## rbms2a, RNA-binding motif, single stranded-interacting protein 2a in Danio rerio

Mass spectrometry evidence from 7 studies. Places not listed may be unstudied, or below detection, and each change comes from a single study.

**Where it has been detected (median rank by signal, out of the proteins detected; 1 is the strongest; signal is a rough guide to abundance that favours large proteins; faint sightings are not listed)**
  endothelial cells	#1100 of 2000 (1 study)
  embryo	#2800 of 7700 (1 study)
  larval trunk	#2800 of 5700 (1 study)
  PAC2 cells	#3100 of 6400 (1 study)
  liver	#2900 of 5200 (1 study)
  ventricle	#3100 of 5000 (1 study)
  larva	#3900 of 6000 (1 study)